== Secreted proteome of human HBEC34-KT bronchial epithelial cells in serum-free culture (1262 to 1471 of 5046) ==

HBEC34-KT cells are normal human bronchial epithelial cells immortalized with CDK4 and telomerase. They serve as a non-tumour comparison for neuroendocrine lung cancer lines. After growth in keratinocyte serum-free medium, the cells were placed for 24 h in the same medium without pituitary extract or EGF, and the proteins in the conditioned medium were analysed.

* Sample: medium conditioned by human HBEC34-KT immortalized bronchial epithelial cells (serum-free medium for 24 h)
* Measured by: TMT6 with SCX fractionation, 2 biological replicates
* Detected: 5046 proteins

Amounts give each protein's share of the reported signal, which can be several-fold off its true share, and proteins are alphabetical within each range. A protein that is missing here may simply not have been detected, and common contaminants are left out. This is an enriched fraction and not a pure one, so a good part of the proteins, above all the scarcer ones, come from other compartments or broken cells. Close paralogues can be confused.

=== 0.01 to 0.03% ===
Gene name	Accession	Protein name	Annotated in
A2ML1	A8K2U0	Alpha-2-macroglobulin-like protein 1	secreted
ACADVL	P49748	Very long-chain specific acyl-CoA dehydrogenase, mitochondrial	mitochondrion
ACAP2	Q15057	Arf-GAP with coiled-coil, ANK repeat and PH domain-containing protein 2	cell membrane and endosome membrane
ACY1	Q03154	Aminoacylase-1	cytoplasm
ADK	P55263	Adenosine kinase	nucleus and cytoplasm
ADNP	Q9H2P0	Activity-dependent neuroprotector homeobox protein	nucleus and chromosome
ADSS2	P30520	Adenylosuccinate synthetase isozyme 2	cytoplasm and mitochondrion
AGL	P35573	Glycogen debranching enzyme	cytoplasm
AHCYL2	Q96HN2	Adenosylhomocysteinase 3	cytoplasm and microsome
AK1	P00568	Adenylate kinase isoenzyme 1	cytoplasm
AKAP12	Q02952	A-kinase anchor protein 12	cytoplasm and cell cortex
ALDH18A1	P54886	Delta-1-pyrroline-5-carboxylate synthase	mitochondrion
AP3D1	O14617	AP-3 complex subunit delta-1	cytoplasm and Golgi
ARF3	P61204	ADP-ribosylation factor 3	Golgi and cytoplasm
ARHGAP5	Q13017	Rho GTPase-activating protein 5	cytoplasm and cell membrane
ARHGDIB	P52566	Rho GDP-dissociation inhibitor 2	cytoplasm and cytosol
ARHGEF7	Q14155	Rho guanine nucleotide exchange factor 7	cell junction and focal adhesion
ARID1A	O14497	AT-rich interactive domain-containing protein 1A	nucleus
ASNS	P08243	Asparagine synthetase [glutamine-hydrolyzing]	
ASS1	P00966	Argininosuccinate synthase	cytoplasm and cytosol
ATXN2	Q99700	Ataxin-2	cytoplasm
BPNT2	Q9NX62	Golgi-resident adenosine 3',5'-bisphosphate 3'-phosphatase	Golgi
CBX3	Q13185	Chromobox protein homolog 3	nucleus
CD63	P08962	CD63 antigen	cell membrane and lysosome
CDH2	P19022	Cadherin-2	cell membrane and sarcolemma
CDKN2AIP	Q9NXV6	CDKN2A-interacting protein	nucleus and nucleoplasm
CHMP2A	O43633	Charged multivesicular body protein 2a	late endosome membrane and nucleus
CLTB	P09497	Clathrin light chain B	cytoplasmic vesicle membrane and membrane
CMPK1	P30085	UMP-CMP kinase	nucleus and cytoplasm
CMTR1	Q8N1G2	Cap-specific mRNA (nucleoside-2'-O-)-methyltransferase 1	nucleus
COL6A1	P12109	Collagen alpha-1(VI) chain	secreted and extracellular space
COPE	O14579	Coatomer subunit epsilon	cytoplasm and Golgi
CPNE3	O75131	Copine-3	nucleus and cytoplasm
CROCC	Q5TZA2	Rootletin	cytoplasm and cytoskeleton
CSTF1	Q05048	Cleavage stimulation factor subunit 1	nucleus
CTPS2	Q9NRF8	CTP synthase 2	
CUL4A	Q13619	Cullin-4A	
CYFIP1	Q7L576	Cytoplasmic FMR1-interacting protein 1	cytoplasm and perinuclear region
CZIB	Q9NWV4	CXXC motif containing zinc binding protein	
DCC	P43146	Netrin receptor DCC	membrane
DCHS1	Q96JQ0	Protocadherin-16	cell membrane
DDB2	Q92466	DNA damage-binding protein 2	nucleus and chromosome
DDX19B	Q9UMR2	ATP-dependent RNA helicase DDX19B	cytoplasm and nucleus
DENR	O43583	Density-regulated protein	cytoplasm
DNAJA1	P31689	DnaJ homolog subfamily A member 1	membrane and cytoplasm
DNAJA2	O60884	DnaJ homolog subfamily A member 2	membrane
DNAJC10	Q8IXB1	DnaJ homolog subfamily C member 10	endoplasmic reticulum
DYNC1LI1	Q9Y6G9	Cytoplasmic dynein 1 light intermediate chain 1	cytoplasm and chromosome
EIF4G3	O43432	Eukaryotic translation initiation factor 4 gamma 3	
EPHB4	P54760	Ephrin type-B receptor 4	cell membrane
EPS15	P42566	Epidermal growth factor receptor substrate 15	cytoplasm and cell membrane
ETFA	P13804	Electron transfer flavoprotein subunit alpha, mitochondrial	mitochondrion
ETFB	P38117	Electron transfer flavoprotein subunit beta	mitochondrion
EWSR1	Q01844	RNA-binding protein EWS	nucleus and cytoplasm
FREM2	Q5SZK8	FRAS1-related extracellular matrix protein 2	cell membrane
FUCA2	Q9BTY2	Plasma alpha-L-fucosidase	secreted
GALNT3	Q14435	Polypeptide N-acetylgalactosaminyltransferase 3	Golgi
GFM1	Q96RP9	Elongation factor G, mitochondrial	mitochondrion
GLB1	P16278	Beta-galactosidase	lysosome and cytoplasm
GLRX3	O76003	Glutaredoxin-3	cytoplasm and cytosol
GMDS	O60547	GDP-mannose 4,6 dehydratase	
GNPTG	Q9UJJ9	N-acetylglucosamine-1-phosphotransferase subunit gamma	secreted and Golgi
GPD2	P43304	Glycerol-3-phosphate dehydrogenase, mitochondrial	mitochondrion
GRPEL1	Q9HAV7	GrpE protein homolog 1, mitochondrial	mitochondrion
GTF2F1	P35269	General transcription factor IIF subunit 1	nucleus
GTPBP1	O00178	GTP-binding protein 1	cytoplasm
H1-10	Q92522	Histone H1.10	nucleus and chromosome
HADH	Q16836	Hydroxyacyl-coenzyme A dehydrogenase, mitochondrial	mitochondrion
HADHB	P55084	Trifunctional enzyme subunit beta, mitochondrial	mitochondrion and endoplasmic reticulum
HIP1R	O75146	Huntingtin-interacting protein 1-related protein	cytoplasm and perinuclear region
HMGA2	P52926	High mobility group protein HMGI-C	nucleus
HMGCS1	Q01581	Hydroxymethylglutaryl-CoA synthase, cytoplasmic	cytoplasm
HNRNPH2	P55795	Heterogeneous nuclear ribonucleoprotein H2	nucleus and nucleoplasm
HNRNPH3	P31942	Heterogeneous nuclear ribonucleoprotein H3	nucleus
IDH3A	P50213	Isocitrate dehydrogenase [NAD] subunit alpha, mitochondrial	mitochondrion
IFI30	P13284	Gamma-interferon-inducible lysosomal thiol reductase	secreted and lysosome
IGFBP4	P22692	Insulin-like growth factor-binding protein 4	secreted
ILF2	Q12905	Interleukin enhancer-binding factor 2	nucleus and nucleolus
IMPDH1	P20839	Inosine-5'-monophosphate dehydrogenase 1	cytoplasm and nucleus
IMPDH2	P12268	Inosine-5'-monophosphate dehydrogenase 2	cytoplasm and nucleus
INA	Q16352	Alpha-internexin	
IPO7	O95373	Importin-7	cytoplasm and nucleus
IST1	P53990	IST1 homolog	cytoplasmic vesicle and cytoplasm
KIF2C	Q99661	Kinesin-like protein KIF2C	cytoplasm and cytoskeleton
LANCL1	O43813	Glutathione S-transferase LANCL1	cytoplasm and cell membrane
LIG3	P49916	DNA ligase 3	mitochondrion and nucleus
LRRC40	Q9H9A6	Leucine-rich repeat-containing protein 40	
LRRFIP2	Q9Y608	Leucine-rich repeat flightless-interacting protein 2	
LYPLA1	O75608	Acyl-protein thioesterase 1	cytoplasm and cell membrane
MAGOHB	Q96A72	Protein mago nashi homolog 2	nucleus
MAN1B1	Q9UKM7	Endoplasmic reticulum mannosyl-oligosaccharide 1,2-alpha-mannosidase	endoplasmic reticulum
MAPRE1	Q15691	Microtubule-associated protein RP/EB family member 1	cytoplasm and cytoskeleton
MAPRE3	Q9UPY8	Microtubule-associated protein RP/EB family member 3	cytoplasm and cytoskeleton
MAPT	P10636	Microtubule-associated protein tau	cytoplasm and cytosol
MAT2B	Q9NZL9	Methionine adenosyltransferase 2 subunit beta	
MDN1	Q9NU22	Midasin	nucleus and nucleolus
ME1	P48163	NADP-dependent malic enzyme	cytoplasm
ME2	P23368	NAD-dependent malic enzyme, mitochondrial	mitochondrion
MLEC	Q14165	Malectin	endoplasmic reticulum
MT1E	P04732	Metallothionein-1E	
MTCL3	Q5TF21	Microtubule cross-linking factor 3	membrane
MTDH	Q86UE4	Protein LYRIC	endoplasmic reticulum and nucleus
MYBBP1A	Q9BQG0	Myb-binding protein 1A	cytoplasm and nucleus
MYL6B	P14649	Myosin light chain 6B	
NAA10	P41227	N-alpha-acetyltransferase 10	cytoplasm and nucleus
NANS	Q9NR45	N-acetylneuraminate-9-phosphate synthase	
NAP1L4	Q99733	Nucleosome assembly protein 1-like 4	nucleus and cytoplasm
NAPA	P54920	Alpha-soluble NSF attachment protein	cell membrane
NAXE	Q8NCW5	NAD(P)H-hydrate epimerase	mitochondrion and secreted
NBL1	P41271	Neuroblastoma suppressor of tumorigenicity 1	secreted
NCAPD2	Q15021	Condensin complex subunit 1	nucleus and cytoplasm
NDUFS1	P28331	NADH-ubiquinone oxidoreductase 75 kDa subunit, mitochondrial	mitochondrion
NEDD8	Q15843	Ubiquitin-like protein NEDD8	nucleus
NEK9	Q8TD19	Serine/threonine-protein kinase Nek9	cytoplasm and nucleus
NOP56	O00567	Nucleolar protein 56	nucleus and nucleolus
NT5C2	P49902	Cytosolic purine 5'-nucleotidase	cytoplasm and cytosol
NUDCD3	Q8IVD9	NudC domain-containing protein 3	
NUP153	P49790	Nuclear pore complex protein Nup153	nucleus and nuclear pore complex
PAPOLA	P51003	Poly(A) polymerase alpha	cytoplasm and nucleus
PC	P11498	Pyruvate carboxylase, mitochondrial	mitochondrion
PCBP1	Q15365	Poly(rC)-binding protein 1	nucleus and cytoplasm
PCOLCE	Q15113	Procollagen C-endopeptidase enhancer 1	secreted
PDCD4	Q53EL6	Programmed cell death protein 4	nucleus and cytoplasm
PDHA1	P08559	Pyruvate dehydrogenase E1 component subunit alpha, somatic form, mitochondrial	mitochondrion
PDLIM4	P50479	PDZ and LIM domain protein 4	cytoplasm and cytoskeleton
PEPD	P12955	Xaa-Pro dipeptidase	
PGP	A6NDG6	Glycerol-3-phosphate phosphatase	
PHF23	Q9BUL5	PHD finger protein 23	nucleus and cytoplasm
PITHD1	Q9GZP4	PITH domain-containing protein 1	cytoplasm
PITRM1	Q5JRX3	Presequence protease, mitochondrial	mitochondrion
PLCG1	P19174	1-phosphatidylinositol 4,5-bisphosphate phosphodiesterase gamma-1	cell projection and lamellipodium
PLS1	Q14651	Plastin-1	cytoplasm and cell projection
PMPCB	O75439	Mitochondrial-processing peptidase subunit beta	mitochondrion
PPA2	Q9H2U2	Inorganic pyrophosphatase 2, mitochondrial	mitochondrion
PPID	Q08752	Peptidyl-prolyl cis-trans isomerase D	cytoplasm and nucleus
PPME1	Q9Y570	Protein phosphatase methylesterase 1	
PPP2R2A	P63151	Serine/threonine-protein phosphatase 2A 55 kDa regulatory subunit B alpha isoform	
PPP3CA	Q08209	Protein phosphatase 3 catalytic subunit alpha	cytoplasm and cell membrane
PPT1	P50897	Palmitoyl-protein thioesterase 1	lysosome and secreted
PRNP	P04156	Major prion protein	cell membrane and Golgi
PSMA5	P28066	Proteasome subunit alpha type-5	cytoplasm and nucleus
PSMB3	P49720	Proteasome subunit beta type-3	cytoplasm and nucleus
PSMB4	P28070	Proteasome subunit beta type-4	cytoplasm and nucleus
PSMD14	O00487	26S proteasome non-ATPase regulatory subunit 14	
PSME3	P61289	Proteasome activator complex subunit 3	nucleus and cytoplasm
PTGES3	Q15185	Prostaglandin E synthase 3	cytoplasm
PTMA	P06454	Prothymosin alpha	nucleus
PURA	Q00577	Transcriptional activator protein Pur-alpha	nucleus
QSOX2	Q6ZRP7	Sulfhydryl oxidase 2	membrane and secreted
RAB10	P61026	Ras-related protein Rab-10	cytoplasmic vesicle membrane and Golgi
RAB14	P61106	Ras-related protein Rab-14	recycling endosome and early endosome membrane
RAB6A	P20340	Ras-related protein Rab-6A	Golgi and cytoplasmic vesicle
RABEP1	Q15276	Rab GTPase-binding effector protein 1	cytoplasm and early endosome
RAE1	P78406	mRNA export factor RAE1	cytoplasm and nucleus
RALY	Q9UKM9	RNA-binding protein Raly	nucleus
RAP1GDS1	P52306	Rap1 GTPase-GDP dissociation stimulator 1	cytoplasm and cytosol
RBBP5	Q15291	Retinoblastoma-binding protein 5	nucleus
RBM39	Q14498	RNA-binding protein 39	nucleus
RBM4	Q9BWF3	RNA-binding protein 4	nucleus and nucleolus
REXO2	Q9Y3B8	Oligoribonuclease, mitochondrial	mitochondrion and cytoplasm
RNF214	Q8ND24	RING finger protein 214	
RNF40	O75150	E3 ubiquitin-protein ligase BRE1B	nucleus
RPAP3	Q9H6T3	RNA polymerase II-associated protein 3	
RPL13	P26373	Large ribosomal subunit protein eL13	cytoplasm
RPL14	P50914	Large ribosomal subunit protein eL14	cytoplasm
RPL36A	P83881	Large ribosomal subunit protein eL42	cytoplasm
RPN2	P04844	Dolichyl-diphosphooligosaccharide--protein glycosyltransferase subunit 2	endoplasmic reticulum
RPRD1B	Q9NQG5	Regulation of nuclear pre-mRNA domain-containing protein 1B	nucleus
RPS10	P46783	Small ribosomal subunit protein eS10	cytoplasm and nucleus
RPS18	P62269	Small ribosomal subunit protein uS13	cytoplasm
RPS5	P46782	Small ribosomal subunit protein uS7	cytoplasm and nucleus
RPS6KA1	Q15418	Ribosomal protein S6 kinase alpha-1	nucleus and cytoplasm
RPS9	P46781	Small ribosomal subunit protein uS4	cytoplasm and nucleus
RRAGC	Q9HB90	Ras-related GTP-binding protein C	cytoplasm and nucleus
RTN4	Q9NQC3	Reticulon-4	endoplasmic reticulum and cell membrane
SCAF4	O95104	SR-related and CTD-associated factor 4	nucleus
SDHB	P21912	Succinate dehydrogenase [ubiquinone] iron-sulfur subunit, mitochondrial	mitochondrion
SEC16A	O15027	Protein transport protein Sec16A	endoplasmic reticulum and Golgi
SEC23IP	Q9Y6Y8	SEC23-interacting protein	cytoplasmic vesicle and copii-coated vesicle membrane
SEMA3A	Q14563	Semaphorin-3A	secreted
SEPTIN11	Q9NVA2	Septin-11	cytoplasm and cytoskeleton
SEPTIN3	Q9UH03	Neuronal-specific septin-3	cytoplasm and cytoskeleton
SF3A3	Q12874	Splicing factor 3A subunit 3	nucleus
SIL1	Q9H173	Nucleotide exchange factor SIL1	endoplasmic reticulum
SKIC2	Q15477	Superkiller complex protein 2	nucleus and cytoplasm
SNRNP70	P08621	U1 small nuclear ribonucleoprotein 70 kDa	nucleus and nucleoplasm
SNW1	Q13573	SNW domain-containing protein 1	nucleus
SOD2	P04179	Superoxide dismutase [Mn], mitochondrial	mitochondrion
SRP54	P61011	Signal recognition particle subunit SRP54	nucleus and cytoplasm
SRSF10	O75494	Serine/arginine-rich splicing factor 10	nucleus and cytoplasm
STAU1	O95793	Double-stranded RNA-binding protein Staufen homolog 1	cytoplasm and rough endoplasmic reticulum
SUCLA2	Q9P2R7	Succinate--CoA ligase [ADP-forming] subunit beta, mitochondrial	mitochondrion
SUGT1	Q9Y2Z0	Protein SGT1 homolog	cytoplasm and nucleus
TCEA1	P23193	Transcription elongation factor A protein 1	nucleus
TFAM	Q00059	Transcription factor A, mitochondrial	mitochondrion
TIMM44	O43615	Mitochondrial import inner membrane translocase subunit TIM44	mitochondrion
TIPRL	O75663	TIP41-like protein	cytoplasm
TXLNA	P40222	Alpha-taxilin	
U2SURP	O15042	U2 snRNP-associated SURP motif-containing protein	nucleus
UBE2M	P61081	NEDD8-conjugating enzyme Ubc12	
UBE2N	P61088	Ubiquitin-conjugating enzyme E2 N	nucleus and cytoplasm
UBE2V1	Q13404	Ubiquitin-conjugating enzyme E2 variant 1	nucleus
UBE3A	Q05086	Ubiquitin-protein ligase E3A	cytoplasm and nucleus
USP10	Q14694	Ubiquitin carboxyl-terminal hydrolase 10	cytoplasm and nucleus
VAPB	O95292	Vesicle-associated membrane protein-associated protein B/C	endoplasmic reticulum
VPS26A	O75436	Vacuolar protein sorting-associated protein 26A	cytoplasm and endosome membrane
WBP2	Q969T9	WW domain-binding protein 2	cytoplasm and nucleus
WDR5	P61964	WD repeat-containing protein 5	nucleus
XPOT	O43592	Exportin-T	nucleus and cytoplasm
YES1	P07947	Tyrosine-protein kinase Yes	cell membrane and cytoplasm